**Proteome of Saccharomyces cerevisiae growing exponentially in glucose (YPD) medium (rows 1–227 of 2276)**

Whole budding yeast cells were grown in rich glucose medium (YPD) and harvested during exponential growth, when they mainly ferment glucose to ethanol. The samples form the baseline of a study on how protein crowding in the inner mitochondrial membrane relates to remodeling of the mitochondrial lipid cardiolipin by the acyltransferase tafazzin.

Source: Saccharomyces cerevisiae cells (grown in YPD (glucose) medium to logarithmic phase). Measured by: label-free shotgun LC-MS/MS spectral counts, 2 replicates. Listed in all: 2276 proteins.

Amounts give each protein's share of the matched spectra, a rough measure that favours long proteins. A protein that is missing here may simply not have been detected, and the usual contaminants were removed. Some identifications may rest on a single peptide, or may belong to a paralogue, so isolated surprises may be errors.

  Enolase 2 (ENO2) [9800 ppm]
  Pyruvate decarboxylase isozyme 1 (PDC1) [9400 ppm]
  Glyceraldehyde-3-phosphate dehydrogenase 3 (TDH3) [8700 ppm]
  Elongation factor 2 (EFT1) [6900 ppm]
  Elongation factor 3A (YEF3) [6500 ppm]
  Pyruvate kinase 1 (CDC19) [6400 ppm]
  Fatty acid synthase subunit beta (FAS1) [5700 ppm]
  Elongation factor 1-alpha (TEF1) [5600 ppm]
  Phosphoglycerate kinase (PGK1) [5100 ppm]
  Ribosome-associated molecular chaperone SSB2 (SSB2) [5000 ppm]
  Fatty acid synthase subunit alpha (FAS2) [5000 ppm]
  Acetyl-CoA carboxylase (ACC1) [4400 ppm]
  V-type proton ATPase catalytic subunit A (VMA1) [4300 ppm]
  Heat shock protein SSA2 (SSA2) [4200 ppm]
  ATP-dependent molecular chaperone HSC82 (HSC82) [4200 ppm]
  Glucose-6-phosphate isomerase (PGI1) [4000 ppm]
  Heat shock protein SSA1 (SSA1) [3800 ppm]
  Multifunctional protein URA2 (URA2) [3800 ppm]
  Fructose-bisphosphate aldolase (FBA1) [3700 ppm]
  Alcohol dehydrogenase 1 (ADH1) [3600 ppm]
  Heat shock protein homolog SSE1 (SSE1) [3400 ppm]
  Large ribosomal subunit protein uL3 (RPL3) [3400 ppm]
  eIF-2-alpha kinase activator GCN1 (GCN1) [3300 ppm]
  Protein SCP160 (SCP160) [3300 ppm]
  Import motor subunit, mitochondrial (SSC1) [3200 ppm]
  V-type proton ATPase subunit B (VMA2) [3200 ppm]
  Polyadenylate-binding protein, cytoplasmic and nuclear (PAB1) [3100 ppm]
  Isoleucine--tRNA ligase, cytoplasmic (ILS1) [3100 ppm]
  Triosephosphate isomerase (TPI1) [3000 ppm]
  Plasma membrane ATPase 1 (PMA1) [2900 ppm]
  Heat shock protein 104 (HSP104) [2900 ppm]
  ATP-dependent 6-phosphofructokinase subunit alpha (PFK1) [2800 ppm]
  Clathrin heavy chain (CHC1) [2800 ppm]
  Cell division control protein 48 (CDC48) [2700 ppm]
  Transketolase 1 (TKL1) [2700 ppm]
  5-methyltetrahydropteroyltriglutamate--homocysteine methyltransferase (MET6) [2700 ppm]
  Phosphoglycerate mutase 1 (GPM1) [2700 ppm]
  Arginine--tRNA ligase, cytoplasmic (YDR341C) [2600 ppm]
  Large ribosomal subunit protein uL4A (RPL4A) [2600 ppm]
  Small ribosomal subunit protein RACK1 (ASC1) [2600 ppm]
  Cystathionine beta-synthase (CYS4) [2500 ppm]
  Pentafunctional AROM polypeptide (ARO1) [2500 ppm]
  Carbamoyl phosphate synthase arginine-specific large chain (CPA2) [2500 ppm]
  Glutamate--tRNA ligase, cytoplasmic (GUS1) [2500 ppm]
  Magnesium-activated aldehyde dehydrogenase, cytosolic (ALD6) [2500 ppm]
  Small ribosomal subunit protein uS3 (RPS3) [2500 ppm]
  Ketol-acid reductoisomerase, mitochondrial (ILV5) [2500 ppm]
  ATP-dependent 6-phosphofructokinase subunit beta (PFK2) [2400 ppm]
  Small ribosomal subunit protein eS1B (RPS1B) [2400 ppm]
  ATP-dependent RNA helicase eIF4A (TIF1) [2300 ppm]
  Actin (ACT1) [2300 ppm]
  Valine--tRNA ligase, mitochondrial (VAS1) [2300 ppm]
  Leucine--tRNA ligase, cytoplasmic (CDC60) [2300 ppm]
  Large ribosomal subunit protein uL2A (RPL2A/RPL2B) [2300 ppm]
  Clustered mitochondria protein 1 (CLU1) [2300 ppm]
  Glutamate synthase [NADH] (GLT1) [2200 ppm]
  Small ribosomal subunit protein eS4A (RPS4A/RPS4B) [2200 ppm]
  Importin subunit beta-4 (KAP123) [2200 ppm]
  Suppressor protein STM1 (STM1) [2200 ppm]
  GMP synthase [glutamine-hydrolyzing] (GUA1) [2100 ppm]
  Eukaryotic translation initiation factor 3 subunit A (RPG1) [2100 ppm]
  Glycine--tRNA ligase 1, mitochondrial (GRS1) [2100 ppm]
  Large ribosomal subunit protein eL8A (RPL8A) [2100 ppm]
  Hexokinase-1 (HXK1) [2100 ppm]
  6-phosphogluconate dehydrogenase, decarboxylating 1 (GND1) [2000 ppm]
  Aconitate hydratase, mitochondrial (ACO1) [2000 ppm]
  Midasin (MDN1) [2000 ppm]
  Large ribosomal subunit protein uL30A (RPL7A) [2000 ppm]
  26S proteasome regulatory subunit RPN1 (RPN1) [1900 ppm]
  Large ribosomal subunit protein uL18 (RPL5) [1900 ppm]
  Phosphoribosylformylglycinamidine synthase (ADE6) [1900 ppm]
  Alanine--tRNA ligase, mitochondrial (ALA1) [1900 ppm]
  C-1-tetrahydrofolate synthase, cytoplasmic (ADE3) [1900 ppm]
  Threonine--tRNA ligase, cytoplasmic (THS1) [1900 ppm]
  Small ribosomal subunit protein uS5 (RPS2) [1900 ppm]
  Endoplasmic reticulum chaperone BiP (KAR2) [1900 ppm]
  Large ribosomal subunit protein eL13B (RPL13B) [1900 ppm]
  Serine hydroxymethyltransferase, cytosolic (SHM2) [1800 ppm]
  Glutamine--tRNA ligase (GLN4) [1800 ppm]
  Aspartate--tRNA ligase, cytoplasmic (DPS1) [1800 ppm]
  Methionine--tRNA ligase, cytoplasmic (MES1) [1800 ppm]
  Pyruvate carboxylase 2 (PYC2) [1800 ppm]
  [NU+] prion formation protein 1 (NEW1) [1800 ppm]
  Nucleolar protein 56 (NOP56) [1800 ppm]
  Dihydroxy-acid dehydratase, mitochondrial (ILV3) [1800 ppm]
  3-isopropylmalate dehydratase (LEU1) [1800 ppm]
  Cystathionine gamma-lyase (CYS3) [1800 ppm]
  Glyceraldehyde-3-phosphate dehydrogenase 1 (TDH1) [1800 ppm]
  Hexokinase-2 (HXK2) [1800 ppm]
  Heat shock protein 60, mitochondrial (HSP60) [1700 ppm]
  Glyceraldehyde-3-phosphate dehydrogenase 2 (TDH2) [1700 ppm]
  ATP-dependent RNA helicase DED1 (DED1) [1700 ppm]
  Eukaryotic translation initiation factor 3 subunit C (NIP1) [1700 ppm]
  Nuclear segregation protein BFR1 (BFR1) [1700 ppm]
  ATP synthase subunit beta, mitochondrial (ATP2) [1700 ppm]
  Ribosome-associated complex subunit SSZ1 (SSZ1) [1700 ppm]
  Ubiquitin-activating enzyme E1 1 (UBA1) [1700 ppm]
  Putative proline--tRNA ligase YHR020W (YHR020W) [1700 ppm]
  rRNA biogenesis protein RRP5 (RRP5) [1600 ppm]
  Protein BMH2 (BMH2) [1600 ppm]
  Histidine biosynthesis trifunctional protein (HIS4) [1600 ppm]
  Tryptophan synthase (TRP5) [1600 ppm]
  Homoserine dehydrogenase (HOM6) [1600 ppm]
  Small ribosomal subunit protein uS7 (RPS5) [1600 ppm]
  Glycogen phosphorylase (GPH1) [1600 ppm]
  NADPH dehydrogenase 2 (OYE2) [1600 ppm]
  ABC transporter ATP-binding protein ARB1 (ARB1) [1600 ppm]
  Small ribosomal subunit protein uS13A (RPS18A/RPS18B) [1600 ppm]
  Threonine synthase (THR4) [1600 ppm]
  Acetolactate synthase catalytic subunit, mitochondrial (ILV2) [1600 ppm]
  Small ribosomal subunit protein uS19 (RPS15) [1600 ppm]
  Small ribosomal subunit protein uS2A (RPS0A) [1500 ppm]
  Inorganic pyrophosphatase (IPP1) [1500 ppm]
  Heat shock protein STI1 (STI1) [1500 ppm]
  ATP synthase subunit alpha, mitochondrial (ATP1) [1500 ppm]
  Transposon Ty1-LR4 Gag-Pol polyprotein (TY1B-LR4) [1500 ppm]
  Protein disulfide-isomerase (PDI1) [1500 ppm]
  Cysteine--tRNA ligase (YNL247W) [1500 ppm]
  Bifunctional purine biosynthetic protein ADE5,7 (ADE57) [1500 ppm]
  Aminopeptidase 2, mitochondrial (APE2) [1500 ppm]
  Transposon Ty1-ER1 Gag-Pol polyprotein (TY1B-ER1) [1500 ppm]
  Acetyl-coenzyme A synthetase 2 (ACS2) [1500 ppm]
  UTP--glucose-1-phosphate uridylyltransferase (UGP1) [1500 ppm]
  Elongation factor 1-gamma 2 (TEF4) [1500 ppm]
  Lysine--tRNA ligase, cytoplasmic (KRS1) [1500 ppm]
  Asparagine synthetase [glutamine-hydrolyzing] 1 (ASN1) [1500 ppm]
  Glycerol-1-phosphate phosphohydrolase 1 (GPP1) [1500 ppm]
  Obg-like ATPase 1 (OLA1) [1500 ppm]
  Isocitrate dehydrogenase [NADP], mitochondrial (IDP1) [1400 ppm]
  Transaldolase (TAL1) [1400 ppm]
  Mannose-1-phosphate guanyltransferase (PSA1) [1400 ppm]
  Small ribosomal subunit protein eS6A (RPS6A/RPS6B) [1400 ppm]
  Coatomer subunit beta' (SEC27) [1400 ppm]
  Inosine-5'-monophosphate dehydrogenase 3 (IMD3) [1400 ppm]
  Large ribosomal subunit protein uL16 (RPL10) [1400 ppm]
  Aromatic/aminoadipate aminotransferase 1 (ARO8) [1400 ppm]
  Non-selective voltage-gated ion channel 1 (POR1) [1400 ppm]
  DNA-directed RNA polymerase II subunit RPB1 (RPO21) [1400 ppm]
  Serine--tRNA ligase, cytoplasmic (SES1) [1400 ppm]
  Asparagine synthetase [glutamine-hydrolyzing] 2 (ASN2) [1300 ppm]
  Adenylosuccinate lyase (ADE13) [1300 ppm]
  Large ribosomal subunit protein uL10 (RPP0) [1300 ppm]
  CTP synthase 1 (URA7) [1300 ppm]
  DNA-directed RNA polymerase I subunit RPA190 (RPA190) [1300 ppm]
  Eukaryotic translation initiation factor 3 subunit B (PRT1) [1300 ppm]
  C-1-tetrahydrofolate synthase, mitochondrial (MIS1) [1300 ppm]
  Vacuolar protein sorting-associated protein 1 (VPS1) [1300 ppm]
  Ribonucleoside-diphosphate reductase small chain 2 (RNR4) [1300 ppm]
  Elongation factor 1-gamma 1 (CAM1) [1300 ppm]
  Eukaryotic translation initiation factor 5B (FUN12) [1300 ppm]
  ATP-dependent RNA helicase SUB2 (SUB2) [1300 ppm]
  Adenosine kinase (ADO1) [1300 ppm]
  Asparagine--tRNA ligase, cytoplasmic (DED81) [1300 ppm]
  Histidine--tRNA ligase, mitochondrial (HTS1) [1300 ppm]
  Zuotin (ZUO1) [1300 ppm]
  Adenosylhomocysteinase (SAH1) [1300 ppm]
  Glucokinase-1 (GLK1) [1300 ppm]
  Eukaryotic translation initiation factor 4B (TIF3) [1300 ppm]
  Ribonucleoside-diphosphate reductase large chain 1 (RNR1) [1300 ppm]
  Large ribosomal subunit protein eL6B (RPL6B) [1300 ppm]
  Large ribosomal subunit protein uL22A (RPL17A) [1300 ppm]
  ADP-ribosylation factor guanine nucleotide-exchange factor SEC7 (SEC7) [1300 ppm]
  Peroxiredoxin AHP1 (AHP1) [1300 ppm]
  L-2-aminoadipate reductase (LYS2) [1300 ppm]
  Cys-Gly metallodipeptidase DUG1 (DUG1) [1200 ppm]
  Dihydrolipoyl dehydrogenase, mitochondrial (LPD1) [1200 ppm]
  Protein transport protein SEC23 (SEC23) [1200 ppm]
  Large ribosomal subunit protein uL13B (RPL16B) [1200 ppm]
  Phenylalanine--tRNA ligase alpha subunit (FRS2) [1200 ppm]
  FACT complex subunit SPT16 (SPT16) [1200 ppm]
  5'-3' exoribonuclease 1 (XRN1) [1200 ppm]
  Aspartate-semialdehyde dehydrogenase (HOM2) [1200 ppm]
  Trehalose synthase complex regulatory subunit TSL1 (TSL1) [1200 ppm]
  Coatomer subunit beta (SEC26) [1200 ppm]
  Large ribosomal subunit protein uL24B (RPL26B) [1200 ppm]
  Small ribosomal subunit protein uS4A (RPS9A) [1200 ppm]
  Small ribosomal subunit protein eS19A (RPS19A) [1200 ppm]
  Eukaryotic translation initiation factor 5A-1 (HYP2) [1200 ppm]
  Myosin tail region-interacting protein MTI1 (BBC1) [1200 ppm]
  NADP-specific glutamate dehydrogenase 1 (GDH1) [1200 ppm]
  Glutamine--fructose-6-phosphate aminotransferase [isomerizing] (GFA1) [1200 ppm]
  Enolase 1 (ENO1) [1200 ppm]
  2-oxoglutarate dehydrogenase, mitochondrial (KGD1) [1200 ppm]
  DNA-directed RNA polymerase II subunit RPB2 (RPB2) [1200 ppm]
  Large ribosomal subunit protein uL1A (RPL1A/RPL1B) [1200 ppm]
  Bifunctional purine biosynthesis protein ADE17 (ADE17) [1200 ppm]
  Nuclear localization sequence-binding protein (NSR1) [1200 ppm]
  2-isopropylmalate synthase (LEU4) [1200 ppm]
  NADPH-dependent alpha-keto amide reductase (YDL124W) [1200 ppm]
  Phenylalanine--tRNA ligase beta subunit (FRS1) [1200 ppm]
  Long-chain-fatty-acid--CoA ligase 1 (FAA1) [1200 ppm]
  Potassium-activated aldehyde dehydrogenase, mitochondrial (ALD4) [1200 ppm]
  T-complex protein 1 subunit alpha (TCP1) [1200 ppm]
  Large ribosomal subunit protein uL5A (RPL11A) [1200 ppm]
  Large ribosomal subunit protein eL19A (RPL19A/RPL19B) [1200 ppm]
  RNA cytidine acetyltransferase (KRE33) [1200 ppm]
  Coatomer subunit gamma (SEC21) [1200 ppm]
  DNA-directed RNA polymerase I subunit RPA135 (RPA135) [1200 ppm]
  T-complex protein 1 subunit theta (CCT8) [1200 ppm]
  Small ribosomal subunit protein eS24A (RPS24A/RPS24B) [1200 ppm]
  Phosphoglucomutase 2 (PGM2) [1200 ppm]
  Pyruvate dehydrogenase E1 component subunit alpha, mitochondrial (PDA1) [1200 ppm]
  Small ribosomal subunit protein uS8A (RPS22A) [1200 ppm]
  Tyrosine--tRNA ligase, cytoplasmic (TYS1) [1200 ppm]
  Argininosuccinate lyase (ARG4) [1200 ppm]
  Protein GCN20 (GCN20) [1200 ppm]
  Small ribosomal subunit protein uS9A (RPS16A/RPS16B) [1200 ppm]
  Eukaryotic initiation factor 4F subunit p150 (TIF4631) [1200 ppm]
  V-type proton ATPase subunit E (VMA4) [1200 ppm]
  T-complex protein 1 subunit gamma (CCT3) [1100 ppm]
  Phosphomannomutase (SEC53) [1100 ppm]
  Alpha,alpha-trehalose-phosphate synthase [UDP-forming] 56 kDa subunit (TPS1) [1100 ppm]
  Phosphatidylinositol-3-phosphatase SAC1 (SAC1) [1100 ppm]
  Large ribosomal subunit protein eL20A (RPL20A/RPL20B) [1100 ppm]
  Large ribosomal subunit protein uL6A (RPL9A) [1100 ppm]
  Mitochondrial import receptor subunit TOM70 (TOM70) [1100 ppm]
  Small ribosomal subunit protein eS8A (RPS8A/RPS8B) [1100 ppm]
  Small ribosomal subunit protein uS10 (RPS20) [1100 ppm]
  S-adenosylmethionine synthase 1 (SAM1) [1100 ppm]
  V-type proton ATPase subunit C (VMA5) [1100 ppm]
  Peroxiredoxin TSA1 (TSA1) [1100 ppm]
  Exportin-1 (CRM1) [1100 ppm]
  Nucleolar protein 58 (NOP58) [1100 ppm]
  NADPH--cytochrome P450 reductase (NCP1) [1100 ppm]
  Alanine/arginine aminopeptidase (AAP1) [1100 ppm]
  Actin-binding protein (ABP1) [1100 ppm]
  26S proteasome regulatory subunit RPN2 (RPN2) [1000 ppm]

Glycolytic and fermentative enzymes (ENO2, PDC1, TDH3, PGK1, CDC19, ADH1) lead the list, alongside translation elongation factors and cytosolic chaperones, as expected for yeast fermenting glucose. Spectral counts favour large proteins, which partly explains the high placing of fatty acid synthase (FAS1, FAS2) and acetyl-CoA carboxylase (ACC1).